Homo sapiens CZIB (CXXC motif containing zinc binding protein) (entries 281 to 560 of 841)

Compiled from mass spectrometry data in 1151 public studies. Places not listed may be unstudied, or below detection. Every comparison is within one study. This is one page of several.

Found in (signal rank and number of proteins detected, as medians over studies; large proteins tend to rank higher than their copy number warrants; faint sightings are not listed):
* SNU-387 cells	#1800 of 6300 (2 studies, 1300 to 2300)
* KG-1 cells	#1800 of 6000 (1 study)
* HSB-2 cells	#1300 of 3300 (1 study)
* intestine	#1100 of 2200 (1 study)
* KARPAS-45 cells	#1300 of 3400 (1 study)
* PNT1A cells	#1700 of 5300 (1 study)
* U937 cells	#1700 of 5400 (6 studies, 1500 to 2600)
* MNT-1 cells	#1700 of 5800 (2 studies, 1000 to 2400)
* MM6 cells	#1800 of 5900 (1 study)
* thymus	#1300 of 3100 (1 study)
* exocrine pancreas	#1700 of 5800 (2 studies, 1600 to 1800)
* HEL cells	#1700 of 5500 (1 study)
* foreskin fibroblasts	#1300 of 3000 (3 studies, 1200 to 1500)
* QBI-293 cells	#1900 of 7000 (1 study)
* trophectoderm-like cells	#2100 of 8600 (1 study)
* pericytes	#1800 of 6500 (1 study)
* pancreatic cancer cell lines	#1400 of 3500 (1 study)
* hematopoietic stem cells	#1400 of 3500 (1 study)
* T-REx-293 cells	#1900 of 7100 (2 studies, 1600 to 2200)
* THP-1 cells	#1600 of 5100 (15 studies, middle half 1500 to 2400)
* JSQ-3 cells	#1300 of 3300 (1 study)
* CCRF-CEM cells	#1400 of 3600 (1 study)
* adipocytes	#1400 of 3700 (2 studies, 1100 to 1700)
* NCH82 cells	#1200 of 2600 (1 study)
* imBMEP-A cells	#1400 of 3500 (1 study)
* THP-1 macrophages	#1600 of 4800 (8 studies, middle half 1100 to 2100)
* brain microvascular endothelial cells	#1700 of 5300 (3 studies, 1600 to 2100)
* coronary artery smooth muscle cells	#1400 of 3600 (2 studies, 1100 to 1700)
* muscle-tendon tissue	#1300 of 3000 (1 study)
* H1299 cells	#1800 of 5900 (2 studies, 1700 to 1900)
* subcutaneous adipose tissue	#1300 of 3100 (4 studies, 610 to 2000)
* BEAS-2B cells	#1700 of 5100 (2 studies, 690 to 2700)
* SD-1 cells	#1800 of 5700 (1 study)
* tear fluid	#1300 of 3100 (3 studies, 800 to 1500)
* Kasumi-1 cells	#1600 of 4500 (3 studies, 1100 to 1700)
* NLF cells	#1400 of 3600 (1 study)
* PLB-985 cells	#1800 of 5900 (1 study)
* hTERT-BJ-5ta fibroblasts	#1100 of 2300 (1 study)
* astrocytes	#1500 of 4000 (3 studies, 1500 to 2500)
* B-ALL cells	#1000 of 1800 (1 study)
* CFPAC-1 cells	#1100 of 2300 (1 study)
* SupT1 cells	#1100 of 2300 (1 study)
* induced neurons	#1900 of 6700 (4 studies, 480 to 2700)
* blood neutrophils	#1500 of 3900 (8 studies, middle half 1300 to 1600)
* NCI-H1975 cells	#1800 of 5500 (2 studies, 1600 to 2000)
* H1975 cells	#1300 of 3000 (1 study)
* regulatory T cells	#1300 of 3100 (1 study)
* iPSC-derived macrophages	#1700 of 5300 (3 studies, 1600 to 4100)
* pluripotent stem cell-derived neurons	#1500 of 4100 (1 study)
* COR-L24 cells	#2200 of 8500 (1 study)
* lymph node	#1100 of 2000 (1 study)
* UM-UC-3 cells	#1700 of 5200 (1 study)
* HEK293T cells	#1800 of 5600 (38 studies, middle half 1300 to 2500)
* SK-BR-3 cells	#1800 of 5600 (3 studies, 730 to 3600)
* skin	#1500 of 3700 (7 studies, 530 to 2300)
* melanoma tumor	#1300 of 2700 (1 study)
* SiHa cells (Homo sapiens with Human papillomavirus type 16)	#1500 of 3900 (1 study)
* gingival fibroblasts (Homo sapiens with Human alphaherpesvirus 1)	#1700 of 5200 (1 study)
* ME-1 cells	#1800 of 5800 (1 study)
* oocytes	#1100 of 1900 (1 study)
* 293T cells	#1800 of 5400 (2 studies, 1700 to 1900)
* parietal cortex	#1500 of 3700 (1 study)
* CD4+ T cells	#1800 of 5300 (2 studies, 1700 to 1800)
* SKM-1 cells	#1900 of 6000 (1 study)
* RPE1 cells	#1500 of 3800 (4 studies, 1400 to 1700)
* iPSC-derived podocytes	#1400 of 3400 (1 study)
* Huh7 cells	#2100 of 7400 (9 studies, middle half 2100 to 2600)
* iPSC-derived astrocytes	#2000 of 6900 (3 studies, 1900 to 3400)
* MDA-MB-231 cells	#1700 of 4900 (29 studies, middle half 1300 to 2100)
* MCF-7 cells	#1800 of 5200 (26 studies, middle half 1300 to 2700)
* pancreatic islets	#1700 of 4700 (3 studies, 1400 to 2900)
* A549 cells (Homo sapiens with Severe acute respiratory syndrome coronavirus 2)	#1600 of 4100 (4 studies, 1400 to 1700)
* iPSC-derived neurons	#2000 of 6600 (5 studies, 1100 to 3000)
* thyroid	#1100 of 2000 (2 studies, 1000 to 1200)
* T24 cells	#1600 of 4400 (4 studies, 1200 to 2100)
* hepatic progenitor cells	#1400 of 3400 (1 study)
* skeletal muscle myotubes	#1500 of 3600 (1 study)
* mesenchymal stem cells	#2000 of 6800 (3 studies, 1600 to 4700)
* embryonic stem cells	#2100 of 7200 (5 studies, 970 to 3400)
* neuroblastoma cells	#1500 of 3800 (1 study)
* breast	#1600 of 4200 (4 studies, 1100 to 2300)
* NCI-H1568 cells	#2100 of 7200 (1 study)
* H4 cells	#1800 of 5100 (1 study)
* conventional CD4+ T cells	#1400 of 3000 (1 study)
* SIG-M5 cells	#1900 of 5800 (1 study)
* meibomian gland carcinoma cells	#1500 of 3800 (1 study)
* myotubes	#1700 of 4800 (1 study)
* JHOC-5 cells	#2100 of 6900 (2 studies, 1700 to 2400)
* A549-ACE2 cells	#1900 of 5700 (3 studies, 1800 to 4300)
* U1 cells (Homo sapiens with Human immunodeficiency virus 1)	#2000 of 6400 (1 study)
* MEG-01 cells	#2100 of 7300 (2 studies, 1700 to 2600)
* dentate gyrus	#1700 of 4900 (1 study)
* rectal cancer	#1600 of 4000 (1 study)
* synovial membrane	#2100 of 7000 (1 study)
* PEER cells	#1500 of 3400 (1 study)
* pancreas	#2000 of 6300 (2 studies, 1400 to 2600)
* HFF-1 cells (Homo sapiens with Monkeypox virus)	#1400 of 3000 (1 study)
* OCI-AML5 cells	#1900 of 5900 (1 study)
* EGI-1 cells	#1900 of 5800 (1 study)
* limbal epithelial stem cells	#1600 of 4100 (1 study)
* infected red blood cells (Plasmodium falciparum with Homo sapiens)	#1100 of 1900 (1 study)
* adrenal medulla	#1300 of 2400 (1 study)
* LN-18 cells	#1200 of 2300 (1 study)
* lung adenocarcinoma cells	#2200 of 7100 (2 studies, 1700 to 2600)
* cortical organoids	#1800 of 4900 (4 studies, 780 to 2800)
* A549-ACE2 cells (Homo sapiens with Severe acute respiratory syndrome coronavirus 2)	#1900 of 5700 (3 studies, 1500 to 4100)
* HepaRG cells	#1200 of 2200 (2 studies, 1100 to 1300)
* HepAD38 cells	#1700 of 4400 (1 study)
* A431 cells	#2000 of 6200 (4 studies, 1200 to 2800)
* pelvis	#1900 of 5400 (1 study)
* Ramos cells	#2100 of 6600 (3 studies, 1300 to 2900)
* cardiac organoids	#1900 of 5200 (2 studies, 1600 to 2100)
* cerebral cortex	#1900 of 5500 (4 studies, 1600 to 2800)
* anus	#1300 of 2600 (1 study)
* prefrontal cortex	#1800 of 5100 (2 studies, 680 to 3000)
* MOLT-16 cells	#1500 of 3400 (1 study)
* brain	#1800 of 4900 (4 studies, 1100 to 2700)
* BT-474 cells	#2000 of 6100 (3 studies, 1800 to 2700)
* MO3.13 cells	#1500 of 3200 (1 study)
* HT-1080 cells	#1900 of 5000 (5 studies, 1000 to 3400)
* U251 cells	#1900 of 5400 (3 studies, 1300 to 2000)
* 2102Ep cells	#1500 of 3200 (1 study)
* LNCaP AI cells	#2200 of 6700 (1 study)
* OVCAR-3 cells	#2500 of 8700 (2 studies, 1400 to 3500)
* epithelial cells	#1400 of 2900 (1 study)
* ABC-1 cells	#1500 of 3300 (1 study)
* cardiac fibroblasts	#1500 of 3200 (2 studies, 1400 to 1600)
* colon	#1700 of 4400 (7 studies, 1500 to 2700)
* ARPE-19 cells	#2100 of 6600 (2 studies, 1200 to 3100)
* meninges	#1400 of 2800 (2 studies, 1100 to 1700)
* Capan-2 cells	#1900 of 4900 (1 study)
* esophagus	#1800 of 4600 (4 studies, 450 to 2500)
* SK-MEL-239 cells	#1800 of 4700 (1 study)
* A375 cells	#2100 of 6000 (13 studies, middle half 1600 to 2100)
* HBEC3-KT cells	#1800 of 4600 (1 study)
* cervical squamous cell carcinoma cells	#2100 of 6300 (1 study)
* liver spheroids	#2100 of 5900 (1 study)
* monocytes (Homo sapiens with Zika virus)	#1400 of 2800 (1 study)
* MKL-1 cells (Homo sapiens with Merkel cell polyomavirus)	#1700 of 3900 (1 study)
* drain fluid	#1000 of 1500 (1 study)
* skull	#1900 of 5100 (1 study)
* Caki-1 cells	#1600 of 3400 (1 study)
* HPB-ALL cells	#1500 of 3200 (1 study)
* PC-3 cells	#2100 of 6400 (9 studies, middle half 1900 to 2500)
* CD8+ CAR-T cells	#2100 of 6400 (1 study)
* A549 cells	#2100 of 6300 (27 studies, middle half 1600 to 3000)
* ES-2 cells	#1900 of 4800 (1 study)
* SQ20B cells	#1500 of 3200 (1 study)
* THP-1 cells (Homo sapiens with Semliki Forest virus)	#1900 of 4900 (1 study)
* THP-1 cells (Homo sapiens with Mycobacterium marinum)	#1500 of 3100 (1 study)
* internal thoracic artery endothelial cells	#1500 of 3000 (1 study)
* premotor cortex	#1700 of 3700 (1 study)
* MIA PaCa-2 cells	#2000 of 5600 (10 studies, middle half 1800 to 2600)
* OCI-AML2 cells	#2000 of 5200 (2 studies, 1700 to 2200)
* gastric cancer cell lines	#2400 of 7500 (1 study)
* liver	#1900 of 4800 (18 studies, middle half 1500 to 2000)
* ileum	#1600 of 3500 (1 study)
* HepG2 cells	#2200 of 6700 (17 studies, middle half 1700 to 2600)
* RPTEC/TERT1 cells	#1600 of 3300 (2 studies, 1200 to 2000)
* ERα-CALUX cells	#1900 of 4700 (1 study)
* placenta barrier model	#2300 of 7000 (1 study)
* SKOV3-IP1 cells	#2200 of 6300 (1 study)
* MDA-MB-436 cells	#1100 of 1600 (1 study)
* ACHN cells	#1600 of 3400 (1 study)
* granulosa cells	#1700 of 4000 (4 studies, 1700 to 2100)
* KYSE-270 cells	#2500 of 8300 (1 study)
* UMRC-2 cells	#1400 of 2400 (1 study)
* LUHMES cells	#1900 of 4700 (2 studies)
* bone marrow leukemic blasts	#1300 of 2200 (1 study)
* DLD-1 cells	#1900 of 4600 (7 studies, 1100 to 2900)
* OV81.2 cells	#2300 of 7200 (1 study)
* thyroid gland	#1800 of 4100 (2 studies, 1700 to 1900)
* PeTa cells	#1700 of 3700 (1 study)
* NCI-H1650 cells	#1600 of 3300 (1 study)
* Hs 766T cells	#1400 of 2700 (1 study)
* kidney tubular epithelial cells	#2700 of 9200 (1 study)
* T47D cells	#1900 of 4800 (7 studies, 670 to 3600)
* 786-O cells	#1300 of 2200 (1 study)
* H1944 cells	#1400 of 2700 (1 study)
* peripheral blood leukemia cells	#2100 of 5600 (3 studies, 1700 to 2300)
* colorectal tumor	#1700 of 3600 (4 studies, 1400 to 1700)
* PSN1 cells	#2600 of 8900 (1 study)
* ECRF24 cells	#1600 of 3300 (1 study)
* HaCaT cells	#2700 of 9000 (2 studies, 2600 to 2700)
* frontal cortex	#1800 of 3900 (4 studies, 1100 to 2000)
* macrophages	#1800 of 3900 (1 study)
* pancreatic stroma	#2100 of 5300 (1 study)
* skin mast cells	#1500 of 2900 (1 study)
* MUTZ-3 cells	#1800 of 4200 (1 study)
* HPAF-II cells	#1500 of 2700 (3 studies, 680 to 2000)
* CD34+ bone marrow cells	#1800 of 4100 (1 study)
* MRC-5 cells (Homo sapiens with Simian adenovirus Y25 with Severe acute respiratory syndrome coronavirus 2)	#2200 of 5900 (1 study)
* LS180 cells	#3000 of 11000 (1 study)
* SW620 cells	#2300 of 6700 (4 studies, 1800 to 3300)
* bronchial epithelial cells (Homo sapiens with Severe acute respiratory syndrome-related coronavirus)	#2100 of 5400 (1 study)
* A549 cells (Homo sapiens with Influenza A virus)	#2400 of 7100 (4 studies, 1800 to 3900)
* HAP1 cells	#2400 of 7100 (9 studies, middle half 1600 to 2800)
* hepatocytes	#1800 of 3800 (6 studies, 1200 to 3300)
* ovarian clear cell carcinoma cells	#2200 of 6100 (1 study)
* A431/CCKBR cells	#1700 of 3500 (1 study)
* RCC4 cells	#2300 of 6300 (1 study)
* adipose-derived stem cells	#1600 of 3100 (1 study)
* HEK293A cells	#1900 of 4400 (1 study)
* fibroblastic foci	#1500 of 2700 (1 study)
* OVCAR-8 cells	#2300 of 6300 (2 studies, 1700 to 2900)
* A549-hACE2 cells (Homo sapiens with Severe acute respiratory syndrome coronavirus 2)	#2400 of 6700 (1 study)
* SCC61 cells	#1700 of 3300 (1 study)
* luminal progenitor cells	#2200 of 5800 (1 study)
* ovarian carcinoma	#1900 of 4400 (1 study)
* adipose tissue mast cells	#1600 of 3000 (1 study)
* renal proximal tubular epithelial cells (Homo sapiens with BK polyomavirus)	#2500 of 7500 (1 study)
* neural stem cell spheroids	#1500 of 2600 (1 study)
* A549-hACE2 cells	#2400 of 6700 (1 study)
* intestinal organoid monolayers (Homo sapiens with microbial community)	#2300 of 6300 (1 study)
* HCA2 fibroblasts	#1300 of 2000 (1 study)
* T cells	#1800 of 3700 (5 studies, 910 to 3200)
* heart	#1900 of 4300 (2 studies, 940 to 2900)
* OKF6/TERT1 cells	#1900 of 4100 (1 study)
* NIH:OVCAR-3 cells	#2100 of 4900 (1 study)
* renal proximal tubular epithelial cells	#2600 of 7500 (1 study)
* fibroblasts (Homo sapiens with human cytomegalovirus)	#2400 of 6600 (1 study)
* TT cells	#2700 of 8100 (1 study)
* HPAC cells	#1900 of 4300 (2 studies, 1500 to 2400)
* hepatocyte spheroids	#1700 of 3200 (3 studies, 1600 to 2400)
* right atrial appendage	#1900 of 3900 (1 study)
* dermal microvascular endothelial cells	#2400 of 6700 (2 studies, 2100 to 2800)
* SK-MEL-28 cells	#2500 of 7000 (2 studies, 2200 to 2900)
* U2OS cells	#2400 of 6600 (13 studies, middle half 1400 to 3100)
* cultured breast cell line	#2500 of 6900 (1 study)
* MKN cells	#1400 of 2200 (1 study)
* dorsolateral prefrontal cortex	#1600 of 2800 (1 study)
* myoblasts	#1700 of 3400 (1 study)
* N/TERT keratinocytes	#2100 of 4700 (1 study)
* keratinocytes	#1900 of 4100 (4 studies, 1900 to 3000)
* VCaP cells	#2400 of 6300 (2 studies, 1900 to 2900)
* HFFF2 cells (Homo sapiens with Human betaherpesvirus 5)	#2500 of 6800 (1 study)
* SUIT-2 cells	#1500 of 2500 (1 study)
* HCT116 cells	#2300 of 5800 (27 studies, middle half 1700 to 2900)
* olfactory bulb	#1700 of 3000 (2 studies, 1300 to 2100)
* A-498 cells	#2200 of 5300 (2 studies, 2200 to 2300)
* pancreatic cancer cells	#2400 of 6300 (1 study)
* esophageal epithelium	#1500 of 2500 (1 study)
* cerebellum	#1900 of 3800 (3 studies, 1800 to 2100)
* HPDE cells	#1500 of 2500 (1 study)
* SK-OV-3 cells	#2000 of 4400 (4 studies, 1300 to 2300)
* mammary xenograft tumor (Homo sapiens with Mus musculus)	#2700 of 8100 (1 study)
* endothelial cells	#2000 of 4300 (1 study)
* jejunal enterocytes	#2400 of 6200 (1 study)
* JeKo-1 cells	#2300 of 5500 (1 study)
* bronchial epithelial cells (Homo sapiens with Severe acute respiratory syndrome coronavirus 2)	#2200 of 5400 (1 study)
* urine	#1500 of 2400 (2 studies, 1500 to 1600)
* placenta	#1600 of 2500 (1 study)
* bronchial epithelial cells	#2300 of 5500 (1 study)
* iPSC-derived cortical neurons	#2300 of 5500 (2 studies, 1900 to 2600)
* SW480 cells	#2700 of 7400 (6 studies, 1100 to 3600)
* WaGa cells (Homo sapiens with Merkel cell polyomavirus)	#2000 of 4200 (1 study)
* colon mucosa	#1900 of 3700 (4 studies, 1400 to 2200)
* kidney cortex	#2100 of 4600 (2 studies, 1400 to 2800)
* hippocampus	#2000 of 4100 (2 studies, 1700 to 2300)
* C1R cells	#1500 of 2200 (1 study)
* bone marrow stromal stem cells	#1900 of 3700 (1 study)
* Huh7 cells (Homo sapiens with SARS coronavirus)	#2500 of 6500 (1 study)
* SK-N-BE(2)-C cells	#2100 of 4700 (1 study)
* LNCaP cells	#2400 of 6000 (7 studies, 1400 to 3100)
* trigeminal ganglion	#1500 of 2300 (1 study)
* SUM159PT cells	#2300 of 5600 (4 studies, 1500 to 3900)
* MCF7 and T47D cells	#2700 of 7400 (1 study)
* breast tumor	#2100 of 4400 (6 studies, 1400 to 2900)
* kidney tubulointerstitium	#2600 of 6800 (1 study)
* stem cell-derived cardiomyocyte aggregates	#2000 of 4000 (1 study)
* pancreatic stellate cells	#1600 of 2600 (2 studies, 460 to 2800)
* middle temporal gyrus	#1800 of 3200 (1 study)
* carotid atherosclerotic plaque	#1700 of 3000 (2 studies, 950 to 2500)
* adrenal gland	#2600 of 6900 (2 studies, 2200 to 3100)
* occipital artery	#2100 of 4200 (1 study)
* SK-N-BE(2) cells	#2600 of 6600 (2 studies, 2100 to 3000)
* exocrine pancreas parenchyma	#2400 of 5900 (1 study)
* peripheral blood AML blasts	#2400 of 5500 (1 study)
* SeAx cells	#1900 of 3500 (1 study)
* Hs 578T cells	#2400 of 5600 (2 studies, 1200 to 3600)